**AUXI1 Auxilin-related protein 1, Arabidopsis thaliana**

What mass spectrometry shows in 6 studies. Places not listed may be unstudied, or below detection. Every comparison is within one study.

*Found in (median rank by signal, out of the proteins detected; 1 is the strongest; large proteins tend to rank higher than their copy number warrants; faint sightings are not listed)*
- seedling [rank 3000 of 5800 (3 studies, 810 to 3900)]

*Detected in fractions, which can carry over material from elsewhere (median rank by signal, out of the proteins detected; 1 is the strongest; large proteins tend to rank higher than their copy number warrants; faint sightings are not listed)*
- cultured cells, clathrin-coated vesicles [rank 44 of 3400 (1 study)]

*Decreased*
- 24 h white light vs 0 h (etiolated) [whole seedlings of Arabidopsis thaliana Col-0 grown 3 days in the dark]: 2.2x (n=3)
- 48 h white light vs 0 h (etiolated) [whole seedlings of Arabidopsis thaliana Col-0 grown 3 days in the dark]: 3.4x (n=3)
- 72 h white light vs 0 h (etiolated) [whole seedlings of Arabidopsis thaliana Col-0 grown 3 days in the dark]: 5x (n=3)
- 96 h white light vs 0 h (etiolated) [whole seedlings of Arabidopsis thaliana Col-0 grown 3 days in the dark]: 4.9x (n=3)

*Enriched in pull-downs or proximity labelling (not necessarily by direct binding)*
- TML-GFP pull-down vs Col-0 control pull-down [anti-GFP pull-downs from 5-day-old Arabidopsis thaliana seedlings]: quantified only in TML-GFP bait (n=3)
- ERC1-TurboID pull-down vs TurboID alone [streptavidin pull-downs of biotinylated proteins from Arabidopsis thaliana seedlings expressing TurboID]: 6.3x (n=3)